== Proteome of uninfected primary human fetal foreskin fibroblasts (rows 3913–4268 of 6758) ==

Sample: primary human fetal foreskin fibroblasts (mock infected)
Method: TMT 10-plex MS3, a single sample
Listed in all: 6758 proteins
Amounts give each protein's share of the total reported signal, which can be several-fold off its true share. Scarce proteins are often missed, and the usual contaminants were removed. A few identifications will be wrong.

RAB1B, Ras-related protein Rab-1B — 47 ppm
PDRG1, p53 and DNA damage-regulated protein 1 — 47 ppm
CD2BP2, CD2 antigen cytoplasmic tail-binding protein 2 — 47 ppm
POLR1F, DNA-directed RNA polymerase I subunit RPA43 — 47 ppm
CCNK, Cyclin-K — 47 ppm
CERS6, Ceramide synthase 6 — 47 ppm
TRAPPC10, Trafficking protein particle complex subunit 10 — 47 ppm
BCL10, B-cell lymphoma/leukemia 10 — 47 ppm
CFAP20, Cilia- and flagella-associated protein 20 — 47 ppm
PPL, Periplakin — 47 ppm
ABCA1, Phospholipid-transporting ATPase ABCA1 — 47 ppm
CES1, Liver carboxylesterase 1 — 47 ppm
RFX1, MHC class II regulatory factor RFX1 — 47 ppm
KIF20B, Kinesin-like protein KIF20B — 47 ppm
LMTK2, Serine/threonine-protein kinase LMTK2 — 47 ppm
MED17, Mediator of RNA polymerase II transcription subunit 17 — 47 ppm
DHRSX, Polyprenol dehydrogenase — 47 ppm
KDM6A, Lysine-specific demethylase 6A — 47 ppm
PIGG, GPI ethanolamine phosphate transferase 2, catalytic subunit — 47 ppm
COL8A1, Collagen alpha-1(VIII) chain — 47 ppm
ACY1, Aminoacylase-1 — 47 ppm
HS2ST1, Heparan sulfate 2-O-sulfotransferase 1 — 47 ppm
UBQLN4, Ubiquilin-4 — 47 ppm
PAXBP1, PAX3- and PAX7-binding protein 1 — 47 ppm
AHDC1, Transcription factor Gibbin — 47 ppm
TRIM24, Transcription intermediary factor 1-alpha — 47 ppm
SEMA7A, Semaphorin-7A — 47 ppm
QRSL1, Glutamyl-tRNA(Gln) amidotransferase subunit A, mitochondrial — 47 ppm
COMMD10, COMM domain-containing protein 10 — 47 ppm
MED23, Mediator of RNA polymerase II transcription subunit 23 — 47 ppm
KDELR3, ER lumen protein-retaining receptor 3 — 47 ppm
QRICH1, Transcriptional regulator QRICH1 — 47 ppm
TSPYL1, Testis-specific Y-encoded-like protein 1 — 46 ppm
GNB1, Guanine nucleotide-binding protein G(I)/G(S)/G(T) subunit beta-1 — 46 ppm
DESI1, Desumoylating isopeptidase 1 — 46 ppm
ZC3HC1, Zinc finger C3HC-type protein 1 — 46 ppm
PRPF18, Pre-mRNA-splicing factor 18 — 46 ppm
TAF4, Transcription initiation factor TFIID subunit 4 — 46 ppm
LRWD1, Leucine-rich repeat and WD repeat-containing protein 1 — 46 ppm
BRD8, Bromodomain-containing protein 8 — 46 ppm
CWF19L1, CWF19-like protein 1 — 46 ppm
NCAPH, Condensin complex subunit 2 — 46 ppm
MIER1, Mesoderm induction early response protein 1 — 46 ppm
MTX2, Metaxin-2 — 46 ppm
CDKN2AIP, CDKN2A-interacting protein — 46 ppm
UBL4A, Ubiquitin-like protein 4A — 46 ppm
MANBAL, Protein MANBAL — 46 ppm
ITFG1, T-cell immunomodulatory protein — 46 ppm
HIKESHI, Protein Hikeshi — 46 ppm
ATP6V0A2, V-type proton ATPase 116 kDa subunit a 2 — 46 ppm
ATP5MG, ATP synthase F(0) complex subunit g, mitochondrial — 46 ppm
AAAS, Aladin — 46 ppm
PNPLA8, Calcium-independent phospholipase A2-gamma — 46 ppm
ATF6, Cyclic AMP-dependent transcription factor ATF-6 alpha — 46 ppm
NVL, Nuclear valosin-containing protein-like — 46 ppm
PPM1F, Protein phosphatase 1F — 46 ppm
MT-ATP8, ATP synthase F(0) complex subunit 8 — 46 ppm
BUD23, 18S rRNA (guanine-N(7))-methyltransferase — 46 ppm
WNT5B, Protein Wnt-5b — 46 ppm
PTPN9, Tyrosine-protein phosphatase non-receptor type 9 — 46 ppm
SDHAF4, Succinate dehydrogenase assembly factor 4, mitochondrial — 46 ppm
TLR9, Toll-like receptor 9 — 46 ppm
RAB27B, Ras-related protein Rab-27B — 46 ppm
STX3, Syntaxin-3 — 46 ppm
XRCC4, DNA repair protein XRCC4 — 46 ppm
AP4B1, AP-4 complex subunit beta-1 — 46 ppm
WASL, Actin nucleation-promoting factor WASL — 46 ppm
POLR2G, DNA-directed RNA polymerase II subunit RPB7 — 46 ppm
INPP4B, Inositol polyphosphate 4-phosphatase type II — 46 ppm
UFM1, Ubiquitin-fold modifier 1 — 46 ppm
CTSL, Procathepsin L — 46 ppm
MFF, Mitochondrial fission factor — 46 ppm
TEX264, Testis-expressed protein 264 — 46 ppm
SAMD8, Sphingomyelin synthase-related protein 1 — 46 ppm
KIAA2013, Uncharacterized protein KIAA2013 — 46 ppm
ECT2, Protein ECT2 — 46 ppm
SECISBP2L, Selenocysteine insertion sequence-binding protein 2-like — 46 ppm
AEBP1, Adipocyte enhancer-binding protein 1 — 46 ppm
DDX31, ATP-dependent DNA helicase DDX31 — 46 ppm
NEDD8, Ubiquitin-like protein NEDD8 — 46 ppm
UTP3, Something about silencing protein 10 — 45 ppm
RNF149, E3 ubiquitin-protein ligase RNF149 — 45 ppm
PTAR1, Protein prenyltransferase alpha subunit repeat-containing protein 1 — 45 ppm
PLEKHA2, Pleckstrin homology domain-containing family A member 2 — 45 ppm
S100A16, Protein S100-A16 — 45 ppm
CORO2A, Coronin-2A — 45 ppm
IPO4, Importin-4 — 45 ppm
UAP1L1, UDP-N-acetylhexosamine pyrophosphorylase-like protein 1 — 45 ppm
GTF2A2, Transcription initiation factor IIA subunit 2 — 45 ppm
CLEC16A, Protein CLEC16A — 45 ppm
ZBTB11, Zinc finger and BTB domain-containing protein 11 — 45 ppm
MSH3, DNA mismatch repair protein Msh3 — 45 ppm
SURF1, Surfeit locus protein 1 — 45 ppm
FGD4, FYVE, RhoGEF and PH domain-containing protein 4 — 45 ppm
MT-CO2, Cytochrome c oxidase subunit 2 — 45 ppm
ATAD2, ATPase family AAA domain-containing protein 2 — 45 ppm
BET1, BET1 homolog — 45 ppm
UBA5, Ubiquitin-like modifier-activating enzyme 5 — 45 ppm
NDUFAF7, Protein arginine methyltransferase NDUFAF7, mitochondrial — 45 ppm
DPF3, Zinc finger protein DPF3 — 45 ppm
INCENP, Inner centromere protein — 45 ppm
MTERF4, Transcription termination factor 4, mitochondrial — 45 ppm
CDK5, Cyclin-dependent kinase 5 — 45 ppm
QDPR, Dihydropteridine reductase — 45 ppm
CISD2, CDGSH iron-sulfur domain-containing protein 2 — 45 ppm
ANAPC5, Anaphase-promoting complex subunit 5 — 45 ppm
BIN1, Myc box-dependent-interacting protein 1 — 45 ppm
LRP8, Low-density lipoprotein receptor-related protein 8 — 45 ppm
SLC27A1, Long-chain fatty acid transport protein 1 — 45 ppm
AIFM2, Ferroptosis suppressor protein 1 — 45 ppm
MAPK10, Mitogen-activated protein kinase 10 — 45 ppm
DHRS7B, Dehydrogenase/reductase SDR family member 7B — 45 ppm
POMP, Proteasome maturation protein — 45 ppm
CORO1A, Coronin-1A — 45 ppm
ZNF532, Zinc finger protein 532 — 45 ppm
PDZD8, PDZ domain-containing protein 8 — 44 ppm
RTN3, Reticulon-3 — 44 ppm
ABCB8, Mitochondrial potassium channel ATP-binding subunit — 44 ppm
PHRF1, PHD and RING finger domain-containing protein 1 — 44 ppm
GATD1, Glutamine amidotransferase-like class 1 domain-containing protein 1 — 44 ppm
CTDSPL2, CTD small phosphatase-like protein 2 — 44 ppm
COQ3, Ubiquinone biosynthesis O-methyltransferase, mitochondrial — 44 ppm
RGPD5, RANBP2-like and GRIP domain-containing protein 5/6 — 44 ppm
TIMM13, Mitochondrial import inner membrane translocase subunit Tim13 — 44 ppm
COIL, Coilin — 44 ppm
RRAGB, Ras-related GTP-binding protein B — 44 ppm
SRSF2, Serine/arginine-rich splicing factor 2 — 44 ppm
CD63, CD63 antigen — 44 ppm
C2orf49, Ashwin — 44 ppm
ALDOC, Fructose-bisphosphate aldolase C — 44 ppm
DLG2, Disks large homolog 2 — 44 ppm
DCAF6, DDB1- and CUL4-associated factor 6 — 44 ppm
BAP1, Ubiquitin carboxyl-terminal hydrolase BAP1 — 44 ppm
GCDH, Glutaryl-CoA dehydrogenase, mitochondrial — 44 ppm
AK5, Adenylate kinase isoenzyme 5 — 44 ppm
RSBN1, Lysine-specific demethylase 9 — 44 ppm
PI4K2B, Phosphatidylinositol 4-kinase type 2-beta — 44 ppm
MRPS18A, Large ribosomal subunit protein mL66 — 44 ppm
REXO2, Oligoribonuclease, mitochondrial — 44 ppm
APPBP2, Amyloid protein-binding protein 2 — 44 ppm
PRIM1, DNA primase small subunit — 44 ppm
MIB1, E3 ubiquitin-protein ligase MIB1 — 44 ppm
BSDC1, BSD domain-containing protein 1 — 44 ppm
H2AC18, Histone H2A type 2-A — 44 ppm
RER1, Protein RER1 — 44 ppm
NRF1, Nuclear respiratory factor 1 — 44 ppm
PLCD3, 1-phosphatidylinositol 4,5-bisphosphate phosphodiesterase delta-3 — 44 ppm
TCAF2, TRPM8 channel-associated factor 2 — 44 ppm
CUTA, Protein CutA — 44 ppm
ABCA13, ATP-binding cassette sub-family A member 13 — 43 ppm
MRPL52, Large ribosomal subunit protein mL52 — 43 ppm
POP4, Ribonuclease P protein subunit p29 — 43 ppm
MAFF, Transcription factor MafF — 43 ppm
ZNF830, Zinc finger protein 830 — 43 ppm
TAPBP, Tapasin — 43 ppm
CDYL, Chromodomain Y-like protein — 43 ppm
LYPLA1, Acyl-protein thioesterase 1 — 43 ppm
NDUFAF1, Complex I intermediate-associated protein 30, mitochondrial — 43 ppm
SIRT3, NAD-dependent protein deacetylase sirtuin-3, mitochondrial — 43 ppm
IFT27, Intraflagellar transport protein 27 homolog — 43 ppm
DGUOK, Deoxyguanosine kinase, mitochondrial — 43 ppm
TADA3, Transcriptional adapter 3 — 43 ppm
DNAJC19, Mitochondrial import inner membrane translocase subunit TIM14 — 43 ppm
TOX4, TOX high mobility group box family member 4 — 43 ppm
HELZ, Probable helicase with zinc finger domain — 43 ppm
KNTC1, Kinetochore-associated protein 1 — 43 ppm
EP300, Histone acetyltransferase p300 — 43 ppm
CCS, Copper chaperone for superoxide dismutase — 43 ppm
INPP1, Inositol polyphosphate 1-phosphatase — 43 ppm
MTMR2, Phosphatidylinositol-3,5-bisphosphate 3-phosphatase MTMR2 — 43 ppm
PQBP1, Polyglutamine-binding protein 1 — 43 ppm
CHST14, Carbohydrate sulfotransferase 14 — 43 ppm
ATP7A, Copper-transporting ATPase 1 — 43 ppm
CEP43, Centrosomal protein 43 — 43 ppm
ARL2, ADP-ribosylation factor-like protein 2 — 43 ppm
STK25, Serine/threonine-protein kinase 25 — 43 ppm
ATP1B1, Sodium/potassium-transporting ATPase subunit beta-1 — 43 ppm
DNTTIP1, Deoxynucleotidyltransferase terminal-interacting protein 1 — 43 ppm
POLR2E, DNA-directed RNA polymerases I, II, and III subunit RPABC1 — 43 ppm
PRR11, Proline-rich protein 11 — 43 ppm
MARK3, MAP/microtubule affinity-regulating kinase 3 — 43 ppm
HSF1, Heat shock factor protein 1 — 43 ppm
ZNF280C, Zinc finger protein 280C — 43 ppm
TMEM237, Transmembrane protein 237 — 43 ppm
NTMT1, N-terminal Xaa-Pro-Lys N-methyltransferase 1 — 43 ppm
POLR2J, DNA-directed RNA polymerase II subunit RPB11-a — 43 ppm
ITGB3, Integrin beta-3 — 43 ppm
GEMIN6, Gem-associated protein 6 — 43 ppm
CELF2, CUGBP Elav-like family member 2 — 42 ppm
CERS2, Ceramide synthase 2 — 42 ppm
DHODH, Dihydroorotate dehydrogenase (quinone), mitochondrial — 42 ppm
AUH, Methylglutaconyl-CoA hydratase, mitochondrial — 42 ppm
UIMC1, BRCA1-A complex subunit RAP80 — 42 ppm
COMMD6, COMM domain-containing protein 6 — 42 ppm
MTMR6, Phosphatidylinositol-3,5-bisphosphate 3-phosphatase MTMR6 — 42 ppm
ENOPH1, Enolase-phosphatase E1 — 42 ppm
RNASEH2A, Ribonuclease H2 subunit A — 42 ppm
WRNIP1, ATPase WRNIP1 — 42 ppm
SENP2, Sentrin-specific protease 2 — 42 ppm
FLAD1, FAD synthase — 42 ppm
PCYT2, Ethanolamine-phosphate cytidylyltransferase — 42 ppm
RNF14, E3 ubiquitin-protein ligase RNF14 — 42 ppm
CPEB4, Cytoplasmic polyadenylation element-binding protein 4 — 42 ppm
INSR, Insulin receptor — 42 ppm
DUS3L, tRNA-dihydrouridine(47) synthase [NAD(P)(+)]-like — 42 ppm
PISD, Phosphatidylserine decarboxylase proenzyme, mitochondrial — 42 ppm
MIF4GD, MIF4G domain-containing protein — 42 ppm
GSPT2, Eukaryotic peptide chain release factor GTP-binding subunit ERF3B — 42 ppm
MED6, Mediator of RNA polymerase II transcription subunit 6 — 42 ppm
HELZ2, 3'-5' exoribonuclease HELZ2 — 42 ppm
TNFRSF11B, Tumor necrosis factor receptor superfamily member 11B — 42 ppm
KIFAP3, Kinesin-associated protein 3 — 42 ppm
COG8, Conserved oligomeric Golgi complex subunit 8 — 42 ppm
COX7A2L, Cytochrome c oxidase subunit 7A2-like, mitochondrial — 42 ppm
RPF1, Ribosome production factor 1 — 42 ppm
STAMBPL1, AMSH-like protease — 42 ppm
RBM42, RNA-binding protein 42 — 42 ppm
TDRD3, Tudor domain-containing protein 3 — 42 ppm
ABHD11, sn-1-specific diacylglycerol lipase ABHD11 — 42 ppm
NFRKB, Nuclear factor related to kappa-B-binding protein — 42 ppm
YIPF5, Protein YIPF5 — 42 ppm
GORAB, RAB6-interacting golgin — 42 ppm
MAN2B2, Epididymis-specific alpha-mannosidase — 42 ppm
TTYH3, Protein tweety homolog 3 — 42 ppm
TOMM34, Mitochondrial import receptor subunit TOM34 — 42 ppm
CCND1, G1/S-specific cyclin-D1 — 42 ppm
STK38L, Serine/threonine-protein kinase 38-like — 42 ppm
SFRP1, Secreted frizzled-related protein 1 — 42 ppm
TYW1, S-adenosyl-L-methionine-dependent tRNA 4-demethylwyosine synthase TYW1 — 42 ppm
MICOS13, MICOS complex subunit MIC13 — 42 ppm
MRPS25, Small ribosomal subunit protein mS25 — 42 ppm
ARMC10, Armadillo repeat-containing protein 10 — 42 ppm
MGST3, Glutathione S-transferase 3, mitochondrial — 42 ppm
PIK3R1, Phosphatidylinositol 3-kinase regulatory subunit alpha — 42 ppm
C11orf98, Uncharacterized protein C11orf98 — 42 ppm
EPN2, Epsin-2 — 42 ppm
SDCBP, Syntenin-1 — 42 ppm
TRAPPC5, Trafficking protein particle complex subunit 5 — 42 ppm
STX18, Syntaxin-18 — 41 ppm
ZFYVE21, Zinc finger FYVE domain-containing protein 21 — 41 ppm
FOXK2, Forkhead box protein K2 — 41 ppm
DYNC2H1, Cytoplasmic dynein 2 heavy chain 1 — 41 ppm
WBP4, WW domain-binding protein 4 — 41 ppm
SNRPD1, Small nuclear ribonucleoprotein Sm D1 — 41 ppm
NRAS, GTPase NRas — 41 ppm
DHX32, Putative pre-mRNA-splicing factor ATP-dependent RNA helicase DHX32 — 41 ppm
GATAD2B, Transcriptional repressor p66-beta — 41 ppm
DNAJB2, DnaJ homolog subfamily B member 2 — 41 ppm
NPEPL1, Probable aminopeptidase NPEPL1 — 41 ppm
RIPK2, Receptor-interacting serine/threonine-protein kinase 2 — 41 ppm
DYNLT3, Dynein light chain Tctex-type 3 — 41 ppm
MORF4L1, Mortality factor 4-like protein 1 — 41 ppm
LRRC7, Leucine-rich repeat-containing protein 7 — 41 ppm
ZEB1, Zinc finger E-box-binding homeobox 1 — 41 ppm
GID8, Glucose-induced degradation protein 8 homolog — 41 ppm
NXN, Nucleoredoxin — 41 ppm
NBR1, Next to BRCA1 gene 1 protein — 41 ppm
HSPA1L, Heat shock 70 kDa protein 1-like — 41 ppm
MLH1, DNA mismatch repair protein Mlh1 — 41 ppm
RNF167, E3 ubiquitin-protein ligase RNF167 — 41 ppm
HEATR3, HEAT repeat-containing protein 3 — 41 ppm
NFX1, Transcriptional repressor NF-X1 — 41 ppm
GABARAPL2, Gamma-aminobutyric acid receptor-associated protein-like 2 — 41 ppm
AGPAT1, 1-acyl-sn-glycerol-3-phosphate acyltransferase alpha — 41 ppm
MEF2D, Myocyte-specific enhancer factor 2D — 41 ppm
HSDL1, Inactive hydroxysteroid dehydrogenase-like protein 1 — 41 ppm
NAV1, Neuron navigator 1 — 41 ppm
CYLD, Ubiquitin carboxyl-terminal hydrolase CYLD — 41 ppm
CRELD2, Protein disulfide isomerase CRELD2 — 41 ppm
CLN5, Bis(monoacylglycero)phosphate synthase CLN5 — 41 ppm
CISD3, CDGSH iron-sulfur domain-containing protein 3, mitochondrial — 41 ppm
ELMO1, Engulfment and cell motility protein 1 — 41 ppm
C1GALT1, Glycoprotein-N-acetylgalactosamine 3-beta-galactosyltransferase 1 — 41 ppm
GBP3, Guanylate-binding protein 3 — 41 ppm
GPALPP1, GPALPP motifs-containing protein 1 — 41 ppm
PMM1, Phosphomannomutase 1 — 41 ppm
TINAGL1, Tubulointerstitial nephritis antigen-like — 41 ppm
BAX, Apoptosis regulator BAX — 41 ppm
CDCA2, Cell division cycle-associated protein 2 — 41 ppm
CCDC90B, Coiled-coil domain-containing protein 90B, mitochondrial — 41 ppm
PREPL, Prolyl endopeptidase-like — 41 ppm
GHITM, Growth hormone-inducible transmembrane protein — 41 ppm
BRD7, Bromodomain-containing protein 7 — 41 ppm
PXYLP1, 2-phosphoxylose phosphatase 1 — 40 ppm
RPS6KA4, Ribosomal protein S6 kinase alpha-4 — 40 ppm
CYB5A, Cytochrome b5 — 40 ppm
AMD1, S-adenosylmethionine decarboxylase proenzyme — 40 ppm
ATP6AP2, Renin receptor — 40 ppm
CCDC134, Coiled-coil domain-containing protein 134 — 40 ppm
MTG2, Mitochondrial ribosome-associated GTPase 2 — 40 ppm
CASP3, Caspase-3 — 40 ppm
DDX51, ATP-dependent RNA helicase DDX51 — 40 ppm
ZKSCAN1, Zinc finger protein with KRAB and SCAN domains 1 — 40 ppm
C19orf47, Uncharacterized protein C19orf47 — 40 ppm
STIM2, Stromal interaction molecule 2 — 40 ppm
MAGED1, Melanoma-associated antigen D1 — 40 ppm
FAM32A, Protein FAM32A — 40 ppm
AP4M1, AP-4 complex subunit mu-1 — 40 ppm
TNS2, Tensin-2 — 40 ppm
TRIM5, Tripartite motif-containing protein 5 — 40 ppm
ANKMY2, Ankyrin repeat and MYND domain-containing protein 2 — 40 ppm
DNPH1, 5-hydroxymethyl-dUMP N-hydrolase — 40 ppm
CAND2, Cullin-associated NEDD8-dissociated protein 2 — 40 ppm
MRPL53, Large ribosomal subunit protein mL53 — 40 ppm
BST1, ADP-ribosyl cyclase/cyclic ADP-ribose hydrolase 2 — 40 ppm
LYPLAL1, Lysophospholipase-like protein 1 — 40 ppm
GALE, UDP-glucose 4-epimerase — 40 ppm
BRD1, Bromodomain-containing protein 1 — 40 ppm
ERI1, 3'-5' exoribonuclease 1 — 40 ppm
LAMP2, Lysosome-associated membrane glycoprotein 2 — 40 ppm
LANCL2, LanC-like protein 2 — 40 ppm
CCDC186, Coiled-coil domain-containing protein 186 — 40 ppm
PGGT1B, Geranylgeranyl transferase type-1 subunit beta — 40 ppm
GINS4, DNA replication complex GINS protein SLD5 — 40 ppm
PTPRA, Receptor-type tyrosine-protein phosphatase alpha — 40 ppm
CCPG1, Cell cycle progression protein 1 — 40 ppm
GNPDA2, Glucosamine-6-phosphate deaminase 2 — 40 ppm
URI1, Unconventional prefoldin RPB5 interactor 1 — 40 ppm
MSRA, Mitochondrial peptide methionine sulfoxide reductase — 40 ppm
SHC1, SHC-transforming protein 1 — 40 ppm
PPP2R5A, Serine/threonine-protein phosphatase 2A 56 kDa regulatory subunit alpha isoform — 40 ppm
MRPS12, Small ribosomal subunit protein uS12m — 40 ppm
MED16, Mediator of RNA polymerase II transcription subunit 16 — 40 ppm
LSM14B, Protein LSM14 homolog B — 40 ppm
SLC25A15, Mitochondrial ornithine transporter 1 — 40 ppm
AFF3, AF4/FMR2 family member 3 — 40 ppm
GGCX, Vitamin K-dependent gamma-carboxylase — 40 ppm
HDGFL3, Hepatoma-derived growth factor-related protein 3 — 40 ppm
MLYCD, Malonyl-CoA decarboxylase, mitochondrial — 40 ppm
SLX9, Ribosome biogenesis protein SLX9 homolog — 40 ppm
ZC3H6, Zinc finger CCCH domain-containing protein 6 — 40 ppm
MBLAC2, Acyl-coenzyme A thioesterase MBLAC2 — 40 ppm
GALNT4, Polypeptide N-acetylgalactosaminyltransferase 4 — 40 ppm
MRPL46, Large ribosomal subunit protein mL46 — 40 ppm
TTN, Titin — 40 ppm
LRRC57, Leucine-rich repeat-containing protein 57 — 40 ppm
LMF2, Lipase maturation factor 2 — 40 ppm
PHPT1, 14 kDa phosphohistidine phosphatase — 40 ppm
POLD2, DNA polymerase delta subunit 2 — 40 ppm
PIP5K1A, Phosphatidylinositol 4-phosphate 5-kinase type-1 alpha — 40 ppm
TNFAIP2, Tumor necrosis factor alpha-induced protein 2 — 39 ppm
SEPHS1, Selenide, water dikinase 1 — 39 ppm
CDK6, Cyclin-dependent kinase 6 — 39 ppm
PLXNA2, Plexin-A2 — 39 ppm
PDZD11, PDZ domain-containing protein 11 — 39 ppm
GALNT6, Polypeptide N-acetylgalactosaminyltransferase 6 — 39 ppm
OGFR, Opioid growth factor receptor — 39 ppm
RRP36, Ribosomal RNA processing protein 36 homolog — 39 ppm
DAAM1, Disheveled-associated activator of morphogenesis 1 — 39 ppm
SAMD4A, Protein Smaug homolog 1 — 39 ppm
NHLRC3, NHL repeat-containing protein 3 — 39 ppm
KBTBD2, Kelch repeat and BTB domain-containing protein 2 — 39 ppm
NEU1, Sialidase-1 — 39 ppm
HSPA12A, Heat shock 70 kDa protein 12A — 39 ppm
TERF2, Telomeric repeat-binding factor 2 — 39 ppm
FAT3, Protocadherin Fat 3 — 39 ppm